## At2g30930 – Expressed protein in Arabidopsis thaliana

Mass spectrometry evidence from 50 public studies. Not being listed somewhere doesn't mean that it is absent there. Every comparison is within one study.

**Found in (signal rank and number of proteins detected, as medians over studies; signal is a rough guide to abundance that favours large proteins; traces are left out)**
leaf epidermis [rank 530 of 3700 (1 study)]
leaf epidermis (Arabidopsis thaliana with Fusarium graminearum) [rank 600 of 3600 (1 study)]
leaf [rank 590 of 2500 (9 studies, middle half 540 to 1000)]
shoot [rank 1000 of 4500 (4 studies, 180 to 2900)]
seedling [rank 1100 of 4300 (13 studies, middle half 960 to 1400)]
root [rank 1400 of 5700 (6 studies, 280 to 4200)]
whole plant [rank 1700 of 4600 (5 studies, 390 to 2600)]
rosette [rank 1600 of 3800 (3 studies, 1000 to 1600)]
cultured cells [rank 3000 of 5100 (2 studies, 2100 to 3900)]
seed [rank 4400 of 7800 (1 study)]

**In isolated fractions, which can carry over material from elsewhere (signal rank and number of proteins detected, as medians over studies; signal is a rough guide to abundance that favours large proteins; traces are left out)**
leaf, membranes [rank 89 of 2600 (1 study)]
hypocotyl, membranes [rank 62 of 910 (1 study)]
leaf, Golgi apparatus [rank 73 of 730 (1 study)]
root, plasma membrane [rank 440 of 4800 (1 study)]

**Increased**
low light vs medium light growth [chloroplasts isolated from Arabidopsis thaliana Col-0 plants]: 3.2× (n=4)
simultaneous copper and iron deficiency vs control [rosette leaves of hydroponically grown Arabidopsis thaliana Col-0 plants]: 1.6× (n=4)
cold (5 °C, 7 days) at low light vs 20 °C at standard light, both with dexamethasone [leaves of hydroponically grown Arabidopsis thaliana plants carrying dexamethasone-inducible HvCKX2 (DEX:CKX)]: 6.2×
72 h vs 48 h after imbibition [seeds of Arabidopsis thaliana Col-0]: 6.5× (n=3)
nitrogen starvation vs control with nitrogen [Arabidopsis thaliana Col-0 plants]: 2.3× (n=4)
nitrogen starvation vs control with nitrogen, in atg5 knockout [Arabidopsis thaliana plants]: 1.6× (n=4)
nitrogen starvation vs control with nitrogen, in atg7 knockout [Arabidopsis thaliana plants]: 1.6× (n=4)
nitrogen starvation vs control with nitrogen, in atg8 nine-gene mutant [Arabidopsis thaliana plants]: 1.6× (n=4)

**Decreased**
8 h high light vs normal light [leaves of 5-week-old Arabidopsis thaliana Col-0 plants]: 1.7× (n=4)
G. diazotrophicus PAL5 volatiles (21 days) vs no volatiles [roots of Arabidopsis thaliana seedlings]: 1.7× (n=3)
20 mM H2O2 (30 min) vs water control [rosettes of three-week-old Arabidopsis thaliana Col-0 plants]: quantified only in control 30 min (n=5)
gun1-101 clpc1 double mutant (20 days) vs wild type (11 days) [seedlings of Arabidopsis thaliana Col-0]: 1.5× (n=3)
72 h white light vs 0 h (etiolated) [whole seedlings of Arabidopsis thaliana Col-0 grown 3 days in the dark]: 2.3× (n=3)
96 h white light vs 0 h (etiolated) [whole seedlings of Arabidopsis thaliana Col-0 grown 3 days in the dark]: 2.5× (n=3)
rof1 rof2 double mutant vs wild type, both at 22 °C [rof1 rof2 double mutant Arabidopsis thaliana seedlings vs wild-type Arabidopsis thaliana seedlings]: 2.7× (n=3)
rof1 rof2 double mutant vs wild type, both after heat acclimation at 37 °C [rof1 rof2 double mutant Arabidopsis thaliana seedlings vs wild-type Arabidopsis thaliana seedlings]: 2.4× (n=3)
carbon starvation vs control with carbon, in atg7 knockout [Arabidopsis thaliana plants]: 2.1× (n=4)
carbon starvation vs control with carbon, in atg8 nine-gene mutant [Arabidopsis thaliana plants]: 2.7× (n=4)

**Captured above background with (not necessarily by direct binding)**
CASP1-TurboID vs plasma membrane TurboID (SYP122) [streptavidin pull-downs from roots of Arabidopsis thaliana seedlings fed biotin]: quantified only in CASP1-TurboID (n=3)
SWP73B-YFP pull-down vs YFP-only control [anti-GFP pull-downs from three-week-old Arabidopsis thaliana plants]: 3.1× (n=6)
TurboID-YFP-LTI6b pull-down vs no-bait background control, in Col-0 [streptavidin pull-downs from 5-day-old Arabidopsis thaliana whole seedlings]: quantified only in Col-0 LTI6b bait (n=3)
TurboID-YFP-LTI6b pull-down vs untagged Col-0 background [streptavidin pull-downs from biotin-treated Col-0 seedlings expressing TurboID-YFP-LTI6b vs streptavidin pull-downs from biotin-treated Col-0 seedlings without TurboID construct]: quantified only in LTI6b in Col-0 (n=3)
TurboID-YFP-LTI6b pull-down vs untagged rhm1-1 background [streptavidin pull-downs from biotin-treated rhm1-1 mutant seedlings expressing TurboID-YFP-LTI6b vs streptavidin pull-downs from biotin-treated rhm1-1 mutant seedlings without TurboID construct]: quantified only in LTI6b in rhm1-1 (n=3)
TurboID-YFP-REM1.2 vs Col-0 without TurboID, both in 0.5 M sorbitol for 15 min [streptavidin pull-downs of biotinylated proteins from five-day-old Arabidopsis thaliana seedlings]: quantified only in REM1.2 sorbitol (n=3)